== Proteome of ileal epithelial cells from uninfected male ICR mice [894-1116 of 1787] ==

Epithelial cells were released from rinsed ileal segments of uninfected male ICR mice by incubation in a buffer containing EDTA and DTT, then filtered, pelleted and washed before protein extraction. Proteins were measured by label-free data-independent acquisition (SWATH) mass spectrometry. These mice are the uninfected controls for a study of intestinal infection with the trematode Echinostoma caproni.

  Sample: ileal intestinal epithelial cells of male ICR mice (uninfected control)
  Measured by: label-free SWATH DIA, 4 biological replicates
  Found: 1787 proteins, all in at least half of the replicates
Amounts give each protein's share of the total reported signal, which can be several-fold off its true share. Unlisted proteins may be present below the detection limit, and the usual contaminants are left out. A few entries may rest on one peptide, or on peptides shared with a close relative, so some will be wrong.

rank	gene	protein	abundance (ppm)
894	Ptges2	Prostaglandin E synthase 2	89
895	Apmap	Adipocyte plasma membrane-associated protein	88
896	Acat1	Acetyl-CoA acetyltransferase, mitochondrial	88
897	Chp1	Calcineurin B homologous protein 1	88
898	Mcpt1	Mast cell protease 1	88
899	Eef1b	Elongation factor 1-beta	88
900	Uso1	General vesicular transport factor p115	87
901	Ttc38	Tetratricopeptide repeat protein 38	87
902	Pcbp2	Poly(rC)-binding protein 2	86
903	Stat1	Signal transducer and activator of transcription 1	86
904	Uchl1	Ubiquitin carboxyl-terminal hydrolase isozyme L1	86
905	Tnpo3	Transportin-3	86
906	Myl9	Myosin regulatory light polypeptide 9	86
907	Xkr7	XK-related protein 7	86
908	Pgrmc2	Membrane-associated progesterone receptor component 2	85
909	Ube2k	Ubiquitin-conjugating enzyme E2 K	85
910	Psat1	Phosphoserine aminotransferase	84
911	Atp5mg	ATP synthase F(0) complex subunit g, mitochondrial	84
912	Oas1a	2'-5'-oligoadenylate synthase 1A	84
913	Rap1a	Ras-related protein Rap-1A	84
914	Ndufa4	Cytochrome c oxidase subunit NDUFA4	84
915	Rdh11	Retinol dehydrogenase 11	84
916	Copz1	Coatomer subunit zeta-1	83
917	Mat2a	S-adenosylmethionine synthase isoform type-2	83
918	Rps28	Small ribosomal subunit protein eS28	83
919	Man2a1	Alpha-mannosidase 2	83
920	Gpx2	Glutathione peroxidase 2	83
921	Mapre1	Microtubule-associated protein RP/EB family member 1	83
922	Dnajb11	DnaJ homolog subfamily B member 11	83
923	Mif	Macrophage migration inhibitory factor	82
924	Tbca	Tubulin-specific chaperone A	82
925	Atp5mk	ATP synthase F(0) complex subunit k, mitochondrial	82
926	Eif2s2	Eukaryotic translation initiation factor 2 subunit 2	82
927	Eif3c	Eukaryotic translation initiation factor 3 subunit C	81
928	Msra	Mitochondrial peptide methionine sulfoxide reductase	81
929	Dcps	m7GpppX diphosphatase	81
930	Lum	Lumican	81
931	Rps14	Small ribosomal subunit protein uS11	81
932	Mdp1	Magnesium-dependent phosphatase 1	81
933	Sec24a	Protein transport protein Sec24A	81
934	Kctd12	BTB/POZ domain-containing protein KCTD12	80
935	Gnpda1	Glucosamine-6-phosphate deaminase 1	80
936	Phpt1	14 kDa phosphohistidine phosphatase	80
937	Plpbp	Pyridoxal phosphate homeostasis protein	80
938	Psmc2	26S proteasome regulatory subunit 7	80
939	Ndufv1	NADH dehydrogenase [ubiquinone] flavoprotein 1, mitochondrial	80
940	Plp2	Proteolipid protein 2	80
941	Ifi30	Gamma-interferon-inducible lysosomal thiol reductase	80
942	Rps24	Small ribosomal subunit protein eS24	80
943	Cox5b	Cytochrome c oxidase subunit 5B, mitochondrial	79
944	Ranbp1	Ran-specific GTPase-activating protein	79
945	F11r	Junctional adhesion molecule A	79
946	Reg1	Lithostathine-1	79
947	Sgta	Small glutamine-rich tetratricopeptide repeat-containing protein alpha	78
948	Pdlim5	PDZ and LIM domain protein 5	78
949	Eea1	Early endosome antigen 1	78
950	Efhd2	EF-hand domain-containing protein D2	78
951	Dsc2	Desmocollin-2	77
952	Vps26a	Vacuolar protein sorting-associated protein 26A	77
953	Raver1	Ribonucleoprotein PTB-binding 1	77
954	Epx	Eosinophil peroxidase	76
955	Apoa1	Apolipoprotein A-I	76
956	Ap2a1	AP-2 complex subunit alpha-1	76
957	Capn2	Calpain-2 catalytic subunit	76
958	Eppk1	Epiplakin	75
959	Lrba	Lipopolysaccharide-responsive and beige-like anchor protein	75
960	Tmem14c	Transmembrane protein 14C	75
961	Rala	Ras-related protein Ral-A	75
962	Glg1	Golgi apparatus protein 1	75
963	Farsa	Phenylalanine--tRNA ligase alpha subunit	74
964	Mup1	Major urinary protein 1	74
965	Ugt1a1	UDP-glucuronosyltransferase 1A1	74
966	Nsun2	RNA cytosine C(5)-methyltransferase NSUN2	74
967	Cox7a2	Cytochrome c oxidase subunit 7A2, mitochondrial	74
968	Mix23	Protein MIX23	74
969	Cp	Ceruloplasmin	74
970	Pitpnb	Phosphatidylinositol transfer protein beta isoform	74
971	Bcat2	Branched-chain-amino-acid aminotransferase, mitochondrial	73
972	Endog	Endonuclease G, mitochondrial	73
973	Tmx1	Thioredoxin-related transmembrane protein 1	73
974	Tpm3	Tropomyosin alpha-3 chain	73
975	Ebp	3-beta-hydroxysteroid-Delta(8),Delta(7)-isomerase	73
976	Slc25a1	Tricarboxylate transport protein, mitochondrial	73
977	Mical1	[F-actin]-monooxygenase MICAL1	72
978	Sf3b1	Splicing factor 3B subunit 1	72
979	Chmp2a	Charged multivesicular body protein 2a	72
980	Ppid	Peptidyl-prolyl cis-trans isomerase D	72
981	Skp1	S-phase kinase-associated protein 1	72
982	Ifitm3	Interferon-induced transmembrane protein 3	72
983	Itln1b	Intelectin-1b	72
984	Fah	Fumarylacetoacetase	72
985	Itgam	Integrin alpha-M	72
986	Cel	Bile salt-activated lipase	72
987	Pc	Pyruvate carboxylase, mitochondrial	71
988	Gnpnat1	Glucosamine 6-phosphate N-acetyltransferase	71
989	Pdlim7	PDZ and LIM domain protein 7	71
990	Mme	Neprilysin	71
991	Ilk	Scaffold protein ILK	71
992	Aimp1	Aminoacyl tRNA synthase complex-interacting multifunctional protein 1	70
993	Slc12a2	Solute carrier family 12 member 2	70
994	Rtcb	RNA-splicing ligase RtcB homolog	70
995	Fhl1	Four and a half LIM domains protein 1	69
996	Gimap4	GTPase IMAP family member 4	69
997	Epb41l3	Band 4.1-like protein 3	69
998	Psmb7	Proteasome subunit beta type-7	69
999	Cfh	Complement factor H	68
1000	Kif5b	Kinesin-1 heavy chain	68
1001	Ndufb4	NADH dehydrogenase [ubiquinone] 1 beta subcomplex subunit 4	68
1002	Cd36	Platelet glycoprotein 4	68
1003	Ap1s1	AP-1 complex subunit sigma-1A	67
1004	Pmpca	Mitochondrial-processing peptidase subunit alpha	67
1005	Cept1	Choline/ethanolaminephosphotransferase 1	67
1006	Heph	Hephaestin	67
1007	Adsl	Adenylosuccinate lyase	67
1008	Rab6a	Ras-related protein Rab-6A	67
1009	Pcca	Propionyl-CoA carboxylase alpha chain, mitochondrial	67
1010	Isoc2a	Isochorismatase domain-containing protein 2A	66
1011	Aars1	Alanine--tRNA ligase, cytoplasmic	66
1012	Psap	Prosaposin	65
1013	Bdh1	D-beta-hydroxybutyrate dehydrogenase, mitochondrial	65
1014	Srsf1	Serine/arginine-rich splicing factor 1	65
1015	Lamc1	Laminin subunit gamma-1	65
1016	Col18a1	Collagen alpha-1(XVIII) chain	65
1017	Eif3h	Eukaryotic translation initiation factor 3 subunit H	65
1018	Mcpt2	Mast cell protease 2	64
1019	Ptp4a2	Protein tyrosine phosphatase type IVA 2	64
1020	Pgm3	Phosphoacetylglucosamine mutase	64
1021	P06330	Ig heavy chain V region AC38 205.12	63
1022	Hmgcs1	Hydroxymethylglutaryl-CoA synthase, cytoplasmic	63
1023	Rbmxl1	RNA binding motif protein, X-linked-like-1	63
1024	Cnp	2',3'-cyclic-nucleotide 3'-phosphodiesterase	63
1025	Ptbp3	Polypyrimidine tract-binding protein 3	63
1026	Nudt16l1	Tudor-interacting repair regulator protein	63
1027	Rbm47	RNA-binding protein 47	63
1028	Mtpn	Myotrophin	62
1029	Treh	Trehalase	62
1030	Atp2b4	Plasma membrane calcium-transporting ATPase 4	62
1031	Cct5	T-complex protein 1 subunit epsilon	62
1032	Clps	Colipase	62
1033	Gpd1	Glycerol-3-phosphate dehydrogenase [NAD(+)], cytoplasmic	61
1034	Ear3	Eosinophil cationic-type ribonuclease 3	61
1035	Gnas	Guanine nucleotide-binding protein G(s) subunit alpha isoforms short	61
1036	Ctss	Cathepsin S	61
1037	Rab14	Ras-related protein Rab-14	61
1038	Hibch	3-hydroxyisobutyryl-CoA hydrolase, mitochondrial	61
1039	Mrpl39	Large ribosomal subunit protein mL39	61
1040	Pglyrp1	Peptidoglycan recognition protein 1	61
1041	Fabp5	Fatty acid-binding protein 5	60
1042	Pfdn1	Prefoldin subunit 1	60
1043	Tmem109	Voltage-gated monoatomic cation channel TMEM109	60
1044	Nipsnap3b	Protein NipSnap homolog 3B	60
1045	Retnlb	Resistin-like beta	60
1046	Cacybp	Calcyclin-binding protein	60
1047	Psmc3	26S proteasome regulatory subunit 6A	59
1048	Metap2	Methionine aminopeptidase 2	59
1049	Thy1	Thy-1 membrane glycoprotein	59
1050	Ndufa6	NADH dehydrogenase [ubiquinone] 1 alpha subcomplex subunit 6	59
1051	Ppt1	Palmitoyl-protein thioesterase 1	59
1052	Cnn1	Calponin-1	59
1053	Cpne1	Copine-1	59
1054	Pgls	6-phosphogluconolactonase	59
1055	Eif5	Eukaryotic translation initiation factor 5	58
1056	Pon3	Serum paraoxonase/lactonase 3	58
1057	Actr1a	Alpha-centractin	58
1058	Nptn	Neuroplastin	58
1059	Uap1	UDP-N-acetylhexosamine pyrophosphorylase	58
1060	Pdia5	Protein disulfide-isomerase A5	58
1061	Ptprc	Receptor-type tyrosine-protein phosphatase C	58
1062	Bzw1	eIF5-mimic protein 2	58
1063	Kpnb1	Importin subunit beta-1	57
1064	Nsdhl	Sterol-4-alpha-carboxylate 3-dehydrogenase, decarboxylating	57
1065	Psmb5	Proteasome subunit beta type-5	57
1066	Npc2	NPC intracellular cholesterol transporter 2	57
1067	Nras	GTPase NRas	57
1068	Sf3b6	Splicing factor 3B subunit 6	57
1069	Hsph1	Heat shock protein 105 kDa	57
1070	Adam10	Disintegrin and metalloproteinase domain-containing protein 10	57
1071	Ldhb	L-lactate dehydrogenase B chain	56
1072	Atp5mj	ATP synthase F(0) complex subunit j, mitochondrial	56
1073	Dpysl3	Dihydropyrimidinase-related protein 3	56
1074	Mptx1	Mucosal pentraxin	56
1075	Sgcd	Delta-sarcoglycan	56
1076	Nucb1	Nucleobindin-1	56
1077	Micos10	MICOS complex subunit Mic10	56
1078	Ncstn	Nicastrin	55
1079	Rap1b	Ras-related protein Rap-1b	55
1080	Capg	Macrophage-capping protein	55
1081	Prps1	Ribose-phosphate pyrophosphokinase 1	55
1082	Cd82	CD82 antigen	55
1083	Ppp1cc	Serine/threonine-protein phosphatase PP1-gamma catalytic subunit	55
1084	Plbd1	Phospholipase B-like 1	55
1085	Rps27a	Ubiquitin-ribosomal protein eS31 fusion protein	55
1086	S100a11	Protein S100-A11	55
1087	Ero1a	ERO1-like protein alpha	54
1088	Nudt16	U8 snoRNA-decapping enzyme	54
1089	Asah1	Acid ceramidase	54
1090	Ddx17	Probable ATP-dependent RNA helicase DDX17	54
1091	Gstt2	Glutathione S-transferase theta-2	53
1092	Pdhb	Pyruvate dehydrogenase E1 component subunit beta, mitochondrial	53
1093	Prg2	Bone marrow proteoglycan	53
1094	Ptpa	Serine/threonine-protein phosphatase 2A activator	53
1095	Fkbp2	Peptidyl-prolyl cis-trans isomerase FKBP2	53
1096	Pck2	Phosphoenolpyruvate carboxykinase [GTP], mitochondrial	52
1097	Vamp3	Vesicle-associated membrane protein 3	52
1098	Iars2	Isoleucine--tRNA ligase, mitochondrial	52
1099	Cd38	ADP-ribosyl cyclase/cyclic ADP-ribose hydrolase 1	52
1100	Ceacam1	Cell adhesion molecule CEACAM1	52
1101	Anp32a	Acidic leucine-rich nuclear phosphoprotein 32 family member A	52
1102	Tubb4b	Tubulin beta-4B chain	52
1103	Mtrex	Exosome RNA helicase MTR4	52
1104	Mrps23	Small ribosomal subunit protein mS23	52
1105	Pccb	Propionyl-CoA carboxylase beta chain, mitochondrial	52
1106	Nono	Non-POU domain-containing octamer-binding protein	52
1107	Ybx1	Y-box-binding protein 1	52
1108	Nckap1	Nck-associated protein 1	51
1109	Eif1ax	Eukaryotic translation initiation factor 1A, X-chromosomal	51
1110	Rras	Ras-related protein R-Ras	51
1111	Rab5c	Ras-related protein Rab-5C	51
1112	Ggt1	Glutathione hydrolase 1 proenzyme	51
1113	Dhfr	Dihydrofolate reductase	51
1114	Vbp1	Prefoldin subunit 3	51
1115	Trim31	E3 ubiquitin-protein ligase TRIM31	51
1116	Cpox	Oxygen-dependent coproporphyrinogen-III oxidase, mitochondrial	50